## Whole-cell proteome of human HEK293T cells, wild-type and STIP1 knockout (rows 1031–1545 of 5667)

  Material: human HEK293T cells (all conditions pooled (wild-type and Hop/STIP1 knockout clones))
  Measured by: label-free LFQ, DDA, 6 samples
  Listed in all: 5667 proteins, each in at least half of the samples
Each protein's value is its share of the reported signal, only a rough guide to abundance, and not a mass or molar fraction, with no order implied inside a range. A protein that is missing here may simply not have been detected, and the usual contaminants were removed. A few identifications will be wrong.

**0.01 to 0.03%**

| gene | protein name |
| --- | --- |
| A0A0B4J2E5 |  |
| AAAS | Aladin |
| AATF | Protein AATF |
| ABCD3 | ATP-binding cassette sub-family D member 3 |
| ABRACL | Costars family protein ABRACL |
| ACAA1 | 3-ketoacyl-CoA thiolase, peroxisomal |
| ACP1 | Low molecular weight phosphotyrosine protein phosphatase |
| ACTB | Actin, cytoplasmic 1 |
| ACTR2 | Actin-related protein 2 |
| ADD1 | Alpha-adducin |
| ADH5 | Alcohol dehydrogenase class-3 |
| AFG3L2 | Mitochondrial inner membrane m-AAA protease component AFG3L2 |
| AGL | Glycogen debranching enzyme |
| AHCTF1 | Protein ELYS |
| AK1 | Adenylate kinase isoenzyme 1 |
| AK4 | Adenylate kinase 4, mitochondrial |
| AKR1A1 | Aldo-keto reductase family 1 member A1 |
| AKR7A2 | Aflatoxin B1 aldehyde reductase member 2 |
| ALCAM | CD166 antigen |
| ALDH3A2 | Aldehyde dehydrogenase family 3 member A2 |
| ALDH5A1 | Succinate-semialdehyde dehydrogenase, mitochondrial |
| ANXA11 | Annexin A11 |
| AP3D1 | AP-3 complex subunit delta-1 |
| ARID1A | AT-rich interactive domain-containing protein 1A |
| ARPC1A | Actin related protein 2/3 complex subunit 1A |
| ARPC3 | Actin-related protein 2/3 complex subunit 3 |
| ATAD3B | ATPase family AAA domain-containing protein 3B |
| ATOX1 | Copper transport protein ATOX1 |
| ATP2B4 | Plasma membrane calcium-transporting ATPase 4 |
| ATP5F1D | ATP synthase F(1) complex subunit delta, mitochondrial |
| ATP5ME | ATP synthase F(0) complex subunit e, mitochondrial |
| ATP5MG | ATP synthase F(0) complex subunit g, mitochondrial |
| BAG2 | BAG family molecular chaperone regulator 2 |
| BAG6 | Large proline-rich protein BAG6 |
| BPNT1 | 3'(2'),5'-bisphosphate nucleotidase 1 |
| BRD4 | Bromodomain-containing protein 4 |
| BTF3L4 | Transcription factor BTF3 homolog 4 |
| BZW1 | eIF5-mimic protein 2 |
| CADM1 | Cell adhesion molecule 1 |
| CAPZA2 | F-actin-capping protein subunit alpha-2 |
| CARS1 | Cysteine--tRNA ligase, cytoplasmic |
| CAT | Catalase |
| CBX5 | Chromobox protein homolog 5 |
| CCAR1 | Cell division cycle and apoptosis regulator protein 1 |
| CCDC86 | Coiled-coil domain-containing protein 86 |
| CDC73 | Parafibromin |
| CDK1 | Cyclin-dependent kinase 1 |
| CENPV | Centromere protein V |
| CEP170 | Centrosomal protein of 170 kDa |
| CEP250 | Centrosome-associated protein CEP250 |
| CHCHD2/CHCHD2P9 | Coiled-coil-helix-coiled-coil-helix domain-containing protein 2 |
| CISD2 | CDGSH iron-sulfur domain-containing protein 2 |
| CLASP2 | CLIP-associating protein 1 |
| CLINT1 | Clathrin interactor 1 |
| CLNS1A | Methylosome subunit pICln |
| CLPB | Mitochondrial disaggregase |
| CLPP | ATP-dependent Clp protease proteolytic subunit, mitochondrial |
| CLTA | Clathrin light chain A |
| CLTB | Clathrin light chain B |
| CLUH | Clustered mitochondria protein homolog |
| CNN3 | Calponin-3 |
| CNOT1 | CCR4-NOT transcription complex subunit 1 |
| CNP | 2',3'-cyclic-nucleotide 3'-phosphodiesterase |
| COA7 | Cytochrome c oxidase assembly factor 7 |
| COPE | Coatomer subunit epsilon |
| COPG2 | Coatomer subunit gamma-2 |
| COX6B1 | Cytochrome c oxidase subunit 6B1 |
| CPSF2 | Cleavage and polyadenylation specificity factor subunit 2 |
| CPSF3 | Cleavage and polyadenylation specificity factor subunit 3 |
| CPT2 | Carnitine O-palmitoyltransferase 2, mitochondrial |
| CRKL | Crk-like protein |
| CRYZ | Quinone oxidoreductase |
| CSNK2B | Casein kinase II subunit beta |
| CTBP1 | C-terminal-binding protein 1 |
| CTBP2 | C-terminal-binding protein 2 |
| CTCF | Transcriptional repressor CTCF |
| CUL4B | Cullin-4B |
| DBNL | Drebrin-like protein |
| DDX23 | Probable ATP-dependent RNA helicase DDX23 |
| DDX47 | Probable ATP-dependent RNA helicase DDX47 |
| DDX50 | ATP-dependent RNA helicase DDX50 |
| DDX56 | Probable ATP-dependent RNA helicase DDX56 |
| DENR | Density-regulated protein |
| DHX36 | ATP-dependent DNA/RNA helicase DHX36 |
| DIDO1 | Death-inducer obliterator 1 |
| DLG1 | Disks large homolog 1 |
| DLST | Dihydrolipoyllysine-residue succinyltransferase component of 2-oxoglutarate dehydrogenase complex, mitochondrial |
| DNAJA3 | DnaJ homolog subfamily A member 3, mitochondrial |
| DNAJB1 | DnaJ homolog subfamily B member 1 |
| DNAJB11 | DnaJ homolog subfamily B member 11 |
| DNAJC2 | DnaJ homolog subfamily C member 2 |
| DNPH1 | 5-hydroxymethyl-dUMP N-hydrolase |
| DPYSL2 | Dihydropyrimidinase-related protein 2 |
| DTYMK | Thymidylate kinase |
| DYNC1I2 | Cytoplasmic dynein 1 intermediate chain 2 |
| EBP | 3-beta-hydroxysteroid-Delta(8),Delta(7)-isomerase |
| ECPAS | Proteasome adapter and scaffold protein ECM29 |
| EDC3 | Enhancer of mRNA-decapping protein 3 |
| EEA1 | Early endosome antigen 1 |
| EIF2S2 | Eukaryotic translation initiation factor 2 subunit 2 |
| EIF3H | Eukaryotic translation initiation factor 3 subunit H |
| EIF4E | Eukaryotic translation initiation factor 4E |
| EMC1 | ER membrane protein complex subunit 1 |
| EMG1 | Ribosomal RNA small subunit methyltransferase NEP1 |
| EML4 | Echinoderm microtubule-associated protein-like 4 |
| ENSA | Alpha-endosulfine |
| EPB41 | Protein 4.1 |
| ERLIN2 | Erlin-2 |
| FAM162A | Protein FAM162A |
| FAM50A | Protein FAM50A |
| FAM98B | Protein FAM98B |
| FIP1L1 | Pre-mRNA 3'-end-processing factor FIP1 |
| FKBP1A | Peptidyl-prolyl cis-trans isomerase FKBP1A |
| FKBP8 | Peptidyl-prolyl cis-trans isomerase FKBP8 |
| FXR1 | RNA-binding protein FXR1 |
| GALK1 | Galactokinase |
| GAPVD1 | GTPase-activating protein and VPS9 domain-containing protein 1 |
| GAR1 | H/ACA ribonucleoprotein complex subunit 1 |
| GATAD2A | Transcriptional repressor p66-alpha |
| GATAD2B | Transcriptional repressor p66-beta |
| GDI1 | Rab GDP dissociation inhibitor alpha |
| GFPT1 | Glutamine--fructose-6-phosphate aminotransferase [isomerizing] 1 |
| GIGYF2 | GRB10-interacting GYF protein 2 |
| GLG1 | Golgi apparatus protein 1 |
| GLOD4 |  |
| GLRX5 | Glutaredoxin-related protein 5, mitochondrial |
| GNB2 | Guanine nucleotide-binding protein G(I)/G(S)/G(T) subunit beta-2 |
| GNL2 | Nucleolar GTP-binding protein 2 |
| GPATCH4 | G patch domain-containing protein 4 |
| GPX1 | Glutathione peroxidase 1 |
| GRB2 | Growth factor receptor-bound protein 2 |
| GRWD1 | Glutamate-rich WD repeat-containing protein 1 |
| GSR | Glutathione reductase, mitochondrial |
| GSTK1 | Glutathione S-transferase kappa 1 |
| GSTM2 | Glutathione S-transferase Mu 2 |
| H0YC42 | Tumor protein D52 |
| HAT1 | Histone acetyltransferase type B catalytic subunit |
| HCCS | Holocytochrome c-type synthase |
| HDAC2 | Histone deacetylase 2 |
| HECTD1 | E3 ubiquitin-protein ligase HECTD1 |
| HELLS | Lymphoid-specific helicase |
| HERC1 | Probable E3 ubiquitin-protein ligase HERC1 |
| HEXB | Beta-hexosaminidase subunit beta |
| HIBADH | 3-hydroxyisobutyrate dehydrogenase, mitochondrial |
| HIBCH | 3-hydroxyisobutyryl-CoA hydrolase, mitochondrial |
| HIGD2A | HIG1 domain family member 2A, mitochondrial |
| HINT2 | Adenosine 5'-monophosphoramidase HINT2 |
| HK2 | Hexokinase-2 |
| HMGN5 | High mobility group nucleosome-binding domain-containing protein 5 |
| HSD17B12 | Very-long-chain 3-oxoacyl-CoA reductase |
| HTATSF1 | 17S U2 SnRNP complex component HTATSF1 |
| IDH1 | Isocitrate dehydrogenase [NADP] cytoplasmic |
| IGF2BP2 | Insulin-like growth factor 2 mRNA-binding protein 2 |
| IGF2R | Cation-independent mannose-6-phosphate receptor |
| IK | Protein Red |
| ISYNA1 | Inositol-3-phosphate synthase 1 |
| ITPA | Inosine triphosphate pyrophosphatase |
| JPT1 | Jupiter microtubule associated homolog 1 |
| JPT2 | Jupiter microtubule associated homolog 2 |
| KLC1 | Kinesin light chain |
| KPNA3 | Importin subunit alpha-4 |
| KRI1 | Protein KRI1 homolog |
| KRR1 | KRR1 small subunit processome component homolog |
| LAMP2 | Lysosome-associated membrane glycoprotein 2 |
| LAMTOR5 | Ragulator complex protein LAMTOR5 |
| LAS1L | Ribosomal biogenesis protein LAS1L |
| LEMD3 | Inner nuclear membrane protein Man1 |
| LIG3 | DNA ligase 3 |
| LIMA1 | LIM domain and actin-binding protein 1 |
| LMAN2 | Vesicular integral-membrane protein VIP36 |
| LRRC40 | Leucine-rich repeat-containing protein 40 |
| LSM5 | U6 snRNA-associated Sm-like protein LSm5 |
| MAP1B | Microtubule-associated protein 1B |
| MAP2K2 | Dual specificity mitogen-activated protein kinase kinase 2 |
| MAPK1 | Mitogen-activated protein kinase 1 |
| MAT2B | Methionine adenosyltransferase 2 subunit beta |
| MCMBP | Mini-chromosome maintenance complex-binding protein |
| MCTS1 | Malignant T-cell-amplified sequence 1 |
| METAP2 | Methionine aminopeptidase 2 |
| MICOS13 | MICOS complex subunit MIC13 |
| MIX23 | Protein MIX23 |
| MPI | Mannose-6-phosphate isomerase |
| MRE11 | Double-strand break repair protein MRE11 |
| MRPL15 | Large ribosomal subunit protein uL15m |
| MRPL28 | Large ribosomal subunit protein bL28m |
| MRPL37 | Large ribosomal subunit protein mL37 |
| MRPL40 | Large ribosomal subunit protein mL40 |
| MRPS23 | Small ribosomal subunit protein mS23 |
| MRPS25 | Small ribosomal subunit protein mS25 |
| MRPS27 | Small ribosomal subunit protein mS27 |
| MRPS30 | Large ribosomal subunit protein mL65 |
| MRPS7 | Small ribosomal subunit protein uS7m |
| MRTO4 | mRNA turnover protein 4 homolog |
| MSH2 | DNA mismatch repair protein Msh2 |
| MSH6 | DNA mismatch repair protein Msh6 |
| MTA1 | Metastasis-associated protein MTA1 |
| MTAP | S-methyl-5'-thioadenosine phosphorylase |
| MTX2 | Metaxin-2 |
| MYL12A/MYL12B | Myosin regulatory light chain 12A |
| MYO6 | Unconventional myosin-VI |
| NAA50 | N-alpha-acetyltransferase 50 |
| NAPA | Alpha-soluble NSF attachment protein |
| NARS1 | Asparagine--tRNA ligase, cytoplasmic |
| NCOA5 | Nuclear receptor coactivator 5 |
| NDUFA10 | NADH dehydrogenase [ubiquinone] 1 alpha subcomplex subunit 10, mitochondrial |
| NDUFA4 | Cytochrome c oxidase subunit NDUFA4 |
| NDUFA9 | NADH dehydrogenase [ubiquinone] 1 alpha subcomplex subunit 9, mitochondrial |
| NDUFB10 | NADH dehydrogenase [ubiquinone] 1 beta subcomplex subunit 10 |
| NDUFB9 | NADH dehydrogenase [ubiquinone] 1 beta subcomplex subunit 9 |
| NDUFV2 | NADH dehydrogenase [ubiquinone] flavoprotein 2, mitochondrial |
| NEFM | Neurofilament medium polypeptide |
| NHP2 | H/ACA ribonucleoprotein complex subunit 2 |
| NIPSNAP1 | Protein NipSnap homolog 1 |
| NMT1 | Glycylpeptide N-tetradecanoyltransferase 1 |
| NOC2L | Nucleolar complex protein 2 homolog |
| NOL10 | Nucleolar protein 10 |
| NOL9 | Polynucleotide 5'-hydroxyl-kinase NOL9 |
| NOP14 | Nucleolar protein 14 |
| NOP16 | Nucleolar protein 16 |
| NOSIP | Nitric oxide synthase-interacting protein |
| NSDHL | Sterol-4-alpha-carboxylate 3-dehydrogenase, decarboxylating |
| NT5DC1 | 5'-nucleotidase domain-containing protein 1 |
| NTPCR | Cancer-related nucleoside-triphosphatase |
| NUP160 | Nuclear pore complex protein Nup160 |
| NUP54 | Nucleoporin p54 |
| NUP62 | Nuclear pore glycoprotein p62 |
| NUP88 | Nuclear pore complex protein Nup88 |
| NUTF2 | Nuclear transport factor 2 |
| NVL | Nuclear valosin-containing protein-like |
| NXF1 | Nuclear RNA export factor 1 |
| OCIAD1 | OCIA domain-containing protein 1 |
| OGDH | 2-oxoglutarate dehydrogenase complex component E1 |
| OGT | UDP-N-acetylglucosamine--peptide N-acetylglucosaminyltransferase 110 kDa subunit |
| OPA1 | Dynamin-like GTPase OPA1, mitochondrial |
| OTUB1 | Ubiquitin thioesterase OTUB1 |
| P3H1 | Prolyl 3-hydroxylase 1 |
| PAFAH1B2 | Platelet-activating factor acetylhydrolase IB subunit alpha2 |
| PAFAH1B3 | Platelet-activating factor acetylhydrolase IB subunit alpha1 |
| PBRM1 | Protein polybromo-1 |
| PC | Pyruvate carboxylase, mitochondrial |
| PCNP | PEST proteolytic signal-containing nuclear protein |
| PDAP1 | 28 kDa heat- and acid-stable phosphoprotein |
| PDCD6 | Programmed cell death protein 6 |
| PDE12 | 2',5'-phosphodiesterase 12 |
| PELP1 | Proline-, glutamic acid- and leucine-rich protein 1 |
| PFDN6 | Prefoldin subunit 6 |
| PFKL | ATP-dependent 6-phosphofructokinase, liver type |
| PGAM5 | Serine/threonine-protein phosphatase PGAM5, mitochondrial |
| PGLS | 6-phosphogluconolactonase |
| PHF3 | PHD finger protein 3 |
| PHF5A | PHD finger-like domain-containing protein 5A |
| PHIP | PH-interacting protein |
| PICALM | Phosphatidylinositol-binding clathrin assembly protein |
| PLOD1 | Procollagen-lysine,2-oxoglutarate 5-dioxygenase 1 |
| PNPT1 | Polyribonucleotide nucleotidyltransferase 1, mitochondrial |
| POGZ | Pogo transposable element with ZNF domain |
| POLA2 | DNA polymerase alpha subunit B |
| POLDIP2 | Polymerase delta-interacting protein 2 |
| POLR1C | DNA-directed RNA polymerases I and III subunit RPAC1 |
| POLR1G | DNA-directed RNA polymerase I subunit RPA34 |
| POLR2C | DNA-directed RNA polymerase II subunit RPB3 |
| POP1 | Ribonucleases P/MRP protein subunit POP1 |
| PPAT | Amidophosphoribosyltransferase |
| PPIH | Peptidyl-prolyl cis-trans isomerase H |
| PPIL1 | Peptidyl-prolyl cis-trans isomerase-like 1 |
| PPP1CC | Serine/threonine-protein phosphatase PP1-gamma catalytic subunit |
| PPP1R8 | Nuclear inhibitor of protein phosphatase 1 |
| PPP5C | Serine/threonine-protein phosphatase 5 |
| PPT1 | Palmitoyl-protein thioesterase 1 |
| PRPF31 | U4/U6 small nuclear ribonucleoprotein Prp31 |
| PRPSAP2 | Phosphoribosyl pyrophosphate synthase-associated protein 2 |
| PSMA2 | Proteasome subunit alpha type-2 |
| PSMB4 | Proteasome subunit beta type-4 |
| PSMB5 | Proteasome subunit beta type-5 |
| PSMD12 | 26S proteasome non-ATPase regulatory subunit 12 |
| PSMD14 | 26S proteasome non-ATPase regulatory subunit 14 |
| PSMD7 | 26S proteasome non-ATPase regulatory subunit 7 |
| PSMD8 | 26S proteasome non-ATPase regulatory subunit 8 |
| PSME1 | Proteasome activator complex subunit 1 |
| PTBP2 | Polypyrimidine tract-binding protein 2 |
| PTGES2 | Prostaglandin E synthase 2 |
| PUM3 | Pumilio homolog 3 |
| PYCR2 | Pyrroline-5-carboxylate reductase 2 |
| QKI | KH domain-containing RNA-binding protein QKI |
| RAB10 | Ras-related protein Rab-10 |
| RAB2A | Ras-related protein Rab-2A |
| RAB5C | Ras-related protein Rab-5C |
| RAD21 | Double-strand-break repair protein rad21 homolog |
| RALY | RNA-binding protein Raly |
| RANBP3 | Ran-binding protein 3 |
| RAP1B/RAP1BL | Ras-related protein Rap-1b |
| RBM26 | RNA-binding protein 26 |
| RBM28 | RNA-binding protein 28 |
| RBM8A | RNA-binding protein 8A |
| RCN2 | Reticulocalbin-2 |
| RFC2 | Replication factor C subunit 2 |
| RFC3 | Replication factor C subunit 3 |
| RFC4 | Replication factor C subunit 4 |
| RNF2 | E3 ubiquitin-protein ligase RING2 |
| RO60 | RNA-binding protein RO60 |
| RPA3 | Replication protein A 14 kDa subunit |
| RPF2 | Ribosome production factor 2 homolog |
| RPL29 | Large ribosomal subunit protein eL29 |
| RPL34 | Large ribosomal subunit protein eL34 |
| RPL35 | Large ribosomal subunit protein uL29 |
| RPL38 | Large ribosomal subunit protein eL38 |
| RPRD2 | Regulation of nuclear pre-mRNA domain-containing protein 2 |
| RPS24 | Small ribosomal subunit protein eS24 |
| RPS26/RPS26P11 | Small ribosomal subunit protein eS26 |
| RPS29 | Small ribosomal subunit protein uS14 |
| RRP1 | Ribosomal RNA processing protein 1 homolog A |
| RRP15 | RRP15-like protein |
| S100A11 | Protein S100-A11 |
| SAMM50 | Sorting and assembly machinery component 50 homolog |
| SAR1A | Small COPII coat GTPase SAR1A |
| SCAF4 | SR-related and CTD-associated factor 4 |
| SCAMP3 | Secretory carrier-associated membrane protein 3 |
| SDF2L1 | Stromal cell-derived factor 2-like protein 1 |
| SEC16A | Protein transport protein Sec16A |
| SEC22B | Vesicle-trafficking protein SEC22b |
| SF3B5 | Splicing factor 3B subunit 5 |
| SGTA | Small glutamine-rich tetratricopeptide repeat-containing protein alpha |
| SKIC8 | Superkiller complex protein 8 |
| SLC25A11 | Mitochondrial 2-oxoglutarate/malate carrier protein |
| SLK | STE20-like serine/threonine-protein kinase |
| SMARCC2 | SWI/SNF complex subunit SMARCC2 |
| SMARCE1 | SWI/SNF-related matrix-associated actin-dependent regulator of chromatin subfamily E member 1 |
| SMPD4 | Sphingomyelin phosphodiesterase 4 |
| SMU1 | WD40 repeat-containing protein SMU1 |
| SNRPB2 | U2 small nuclear ribonucleoprotein B'' |
| SNRPC | U1 small nuclear ribonucleoprotein C |
| SNRPF | Small nuclear ribonucleoprotein F |
| SORD | Sorbitol dehydrogenase |
| SPAG9 |  |
| SPEN | Msx2-interacting protein |
| SPTBN2 | Spectrin beta chain, non-erythrocytic 2 |
| SRI | Sorcin |
| SRP54 | Signal recognition particle subunit SRP54 |
| SRPK1 | SRSF protein kinase 1 |
| SRPRA | Signal recognition particle receptor subunit alpha |
| SRPRB | Signal recognition particle receptor subunit beta |
| SRRM1 | Serine/arginine repetitive matrix protein 1 |
| SRSF11 | Serine/arginine-rich splicing factor 11 |
| SRSF5 | Serine/arginine-rich splicing factor 5 |
| SSR1 | Translocon-associated protein subunit alpha |
| SSR4 | Translocon-associated protein subunit delta |
| STAG2 | Cohesin subunit SA-2 |
| STK26 | Serine/threonine-protein kinase 26 |
| STRBP | Spermatid perinuclear RNA-binding protein |
| STUB1 | E3 ubiquitin-protein ligase CHIP |
| SUCLA2 | Succinate--CoA ligase [ADP-forming] subunit beta, mitochondrial |
| SUCLG2 | Succinate--CoA ligase [GDP-forming] subunit beta, mitochondrial |
| SUMO1 | Small ubiquitin-related modifier 1 |
| SUPT5H | Transcription elongation factor SPT5 |
| SYAP1 | Synapse-associated protein 1 |
| TACO1 | Translational activator of cytochrome c oxidase 1 |
| TAF15 | TATA-binding protein-associated factor 2N |
| TARS2 | Threonine--tRNA ligase, mitochondrial |
| TBCB | Tubulin-folding cofactor B |
| TBCE | Tubulin-specific chaperone E |
| TCEA1 | Transcription elongation factor A protein 1 |
| THOC1 | THO complex subunit 1 |
| THOC3 | THO complex subunit 3 |
| THOP1 | Thimet oligopeptidase |
| TIAL1 | Nucleolysin TIAR |
| TIMM50 | Mitochondrial import inner membrane translocase subunit TIM50 |
| TIMM8A | Mitochondrial import inner membrane translocase subunit Tim8 A |
| TIMM9 | Mitochondrial import inner membrane translocase subunit Tim9 |
| TIPRL | TIP41-like protein |
| TMED9 | Transmembrane emp24 domain-containing protein 9 |
| TMOD3 | Tropomodulin-3 |
| TOR1AIP2 | Torsin-1A-interacting protein 2 |
| TP53 | Cellular tumor antigen p53 |
| TP53BP2 | Apoptosis-stimulating of p53 protein 2 |
| TPM4 | Tropomyosin alpha-4 chain |
| TRIP12 | E3 ubiquitin-protein ligase TRIP12 |
| TTC1 | Tetratricopeptide repeat protein 1 |
| TUBB6 | Tubulin beta-6 chain |
| TUBG1/TUBG2 | Tubulin gamma-1 chain |
| TXLNA | Alpha-taxilin |
| TXNDC12 | Thioredoxin domain-containing protein 12 |
| TXNL1 | Thioredoxin-like protein 1 |
| TXNRD1 | Thioredoxin reductase 1, cytoplasmic |
| UBA6 | Ubiquitin-like modifier-activating enzyme 6 |
| UBE2O | (E3-independent) E2 ubiquitin-conjugating enzyme |
| UBE2V1 | Ubiquitin-conjugating enzyme E2 variant 1 |
| UBR4 | E3 ubiquitin-protein ligase UBR4 |
| UCHL5 | Ubiquitin carboxyl-terminal hydrolase |
| UFM1 | Ubiquitin-fold modifier 1 |
| UHRF1 | E3 ubiquitin-protein ligase UHRF1 |
| UMPS | Uridine 5'-monophosphate synthase |
| UQCRB | Cytochrome b-c1 complex subunit 7 |
| UQCRFS1/UQCRFS1P1 | Cytochrome b-c1 complex subunit Rieske, mitochondrial |
| USP14 | Ubiquitin carboxyl-terminal hydrolase 14 |
| USP9X | Ubiquitin carboxyl-terminal hydrolase 9X |
| UTP15 | U3 small nucleolar RNA-associated protein 15 homolog |
| UTRN | Utrophin |
| VAMP3 | Vesicle-associated membrane protein 3 |
| VBP1 | Prefoldin subunit 3 |
| VTA1 | Vacuolar protein sorting-associated protein VTA1 homolog |
| WBP11 | WW domain-binding protein 11 |
| WDR18 | WD repeat-containing protein 18 |
| WDR46 | WD repeat-containing protein 46 |
| WDR5 | WD repeat-containing protein 5 |
| WDR75 | WD repeat-containing protein 75 |
| WDR77 | Methylosome protein WDR77 |
| XPNPEP1 | Xaa-Pro aminopeptidase 1 |
| XPO5 | Exportin-5 |
| XPOT | Exportin-T |
| YTHDF2 | YTH domain-containing family protein 2 |
| ZC3H15 | Zinc finger CCCH domain-containing protein 15 |
| ZC3HAV1 | Zinc finger CCCH-type antiviral protein 1 |
| ZNF207 | BUB3-interacting and GLEBS motif-containing protein ZNF207 |
| ZNF512 | Zinc finger protein 512 |
| ZW10 | Centromere/kinetochore protein zw10 homolog |
| ZYX | Zyxin |

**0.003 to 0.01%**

| gene | protein |
| --- | --- |
| AASDHPPT | L-aminoadipate-semialdehyde dehydrogenase-phosphopantetheinyl transferase |
| ACACA | Acetyl-CoA carboxylase 1 |
| ACO1 | Cytoplasmic aconitate hydratase |
| AIP | AH receptor-interacting protein |
| AKAP1 | A-kinase anchor protein 1, mitochondrial |
| ALDH1A2 | Retinal dehydrogenase 2 |
| ALDOC | Fructose-bisphosphate aldolase C |
| ANKRD17 | Ankyrin repeat domain-containing protein 17 |
| AP3B1 | AP-3 complex subunit beta-1 |
| AQR | RNA helicase aquarius |
| CGGBP1 | CGG triplet repeat-binding protein 1 |
| CIZ1 | Cip1-interacting zinc finger protein |
| COIL | Coilin |
| COLGALT1 | Procollagen galactosyltransferase 1 |
| CORO7 | Coronin-7 |
| COX6C | Cytochrome c oxidase subunit 6C |
| CUL1 | Cullin-1 |
| CYP51A1 | Lanosterol 14-alpha demethylase |
| DDX42 | ATP-dependent RNA helicase DDX42 |
| DPF2 | Zinc finger protein ubi-d4 |
| DPY30 | Protein dpy-30 homolog |
| FAM120A | Constitutive coactivator of PPAR-gamma-like protein 1 |
| FKBP2 | Peptidyl-prolyl cis-trans isomerase FKBP2 |
| FKBP5 | Peptidyl-prolyl cis-trans isomerase FKBP5 |
| FLNC | Filamin-C |
| GET3 | ATPase GET3 |
| GTF2F2 | General transcription factor IIF subunit 2 |
| H1-0 | Histone H1.0 |
| HLA-A | HLA class I histocompatibility antigen, A alpha chain |
| HMGCS1 | Hydroxymethylglutaryl-CoA synthase, cytoplasmic |
| HSPA14 | Heat shock 70 kDa protein 14 |
| IRF2BP2 | Interferon regulatory factor 2-binding protein 2 |
| KDM3B | Lysine-specific demethylase 3B |
| KIF11 | Kinesin-like protein KIF11 |
| KNOP1 | Lysine-rich nucleolar protein 1 |
| LAMTOR1 | Ragulator complex protein LAMTOR1 |
| LIN7A | Protein lin-7 homolog A |
| LRRFIP1 | Leucine-rich repeat flightless-interacting protein 1 |
| LSM4 | U6 snRNA-associated Sm-like protein LSm4 |
| LSM7 | U6 snRNA-associated Sm-like protein LSm7 |
| LYPLA1 | Acyl-protein thioesterase 1 |
| MMAB | Corrinoid adenosyltransferase MMAB |
| MMUT | Methylmalonyl-CoA mutase, mitochondrial |
| MRPL38 | Large ribosomal subunit protein mL38 |
| MRPL46 | Large ribosomal subunit protein mL46 |
| MRPS34 | Small ribosomal subunit protein mS34 |
| MRPS35 | Small ribosomal subunit protein mS35 |
| NCAPG | Condensin complex subunit 3 |
| NDUFA12 | NADH dehydrogenase [ubiquinone] 1 alpha subcomplex subunit 12 |
| NDUFA13 | NADH dehydrogenase [ubiquinone] 1 alpha subcomplex subunit 13 |
| NDUFAB1 | Acyl carrier protein, mitochondrial |
| NDUFS8 | NADH dehydrogenase [ubiquinone] iron-sulfur protein 8, mitochondrial |
| NRDC | Nardilysin |
| NSFL1C | NSFL1 cofactor p47 |
| NUP107 | Nuclear pore complex protein Nup107 |
| NUP43 | Nucleoporin Nup43 |
| PAF1 | RNA polymerase II-associated factor 1 homolog |
| PDS5B | Sister chromatid cohesion protein PDS5 homolog B |
| PGRMC2 | Membrane-associated progesterone receptor component 2 |
| POGLUT3 | Protein O-glucosyltransferase 3 |
| POLD1 | DNA polymerase delta catalytic subunit |
| POLRMT | DNA-directed RNA polymerase, mitochondrial |
| PPP1CB | Serine/threonine-protein phosphatase PP1-beta catalytic subunit |
| PREP | Prolyl endopeptidase |
| PSMA3 | Proteasome subunit alpha type-3 |
| PWP1 | Periodic tryptophan protein 1 homolog |
| RAP1GDS1 | Rap1 GTPase-GDP dissociation stimulator 1 |
| RB1CC1 | RB1-inducible coiled-coil protein 1 |
| RBBP6 | E3 ubiquitin-protein ligase RBBP6 |
| RBM12 | RNA-binding protein 12 |
| RBM15 | RNA-binding protein 15 |
| RFC1 | Replication factor C subunit 1 |
| RPL7L1 | Ribosomal protein uL30-like |
| RPRD1B | Regulation of nuclear pre-mRNA domain-containing protein 1B |
| SAP18 | Histone deacetylase complex subunit SAP18 |
| SCML2 | Sex comb on midleg-like protein 2 |
| SEC61B | Protein transport protein Sec61 subunit beta |
| SH3GL1 | Endophilin-A2 |
| SLC25A24 | Mitochondrial adenyl nucleotide antiporter SLC25A24 |
| SLTM | SAFB-like transcription modulator |
| SMNDC1 | Survival of motor neuron-related-splicing factor 30 |
| SURF4 | Surfeit locus protein 4 |
| TBL2 | Transducin beta-like protein 2 |
| TECR | Very-long-chain enoyl-CoA reductase |
| TERF2IP | Telomeric repeat-binding factor 2-interacting protein 1 |
| TEX10 | Testis-expressed protein 10 |
| THOC5 | THO complex subunit 5 |
| TMEM109 | Voltage-gated monoatomic cation channel TMEM109 |
| TMEM43 | Transmembrane protein 43 |
| TPX2 | Targeting protein for Xklp2 |
| TRIR | Telomerase RNA component interacting RNase |
| TUBA1A/TUBA3E | Tubulin alpha-1A chain |
| TXN2 | Thioredoxin, mitochondrial |
| TXNDC17 | Thioredoxin domain-containing protein 17 |
| UBE2K | Ubiquitin-conjugating enzyme E2 K |
| UQCRQ | Cytochrome b-c1 complex subunit 8 |
| UTP4 | U3 small nucleolar RNA-associated protein 4 homolog |
| YME1L1 | ATP-dependent zinc metalloprotease YME1L1 |
| ZNRD2 | Protein ZNRD2 |